Tpx2 (TPX2 microtubule nucleation factor) in Cricetulus griseus

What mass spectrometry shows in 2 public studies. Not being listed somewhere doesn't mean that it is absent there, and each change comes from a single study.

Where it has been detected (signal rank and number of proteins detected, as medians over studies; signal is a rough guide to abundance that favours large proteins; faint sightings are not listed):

- CHO-K1GS cells; rank 740 of 4700 (1 study)
- CHO-K1 cells; rank 2500 of 5000 (2 studies, 2000 to 3100)

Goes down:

- non-antibody-producing CHO-K1GS cells grown in shake-flask culture; stationary phase (168 h) vs exponential growth phase (96 h): 2.5x (n=4)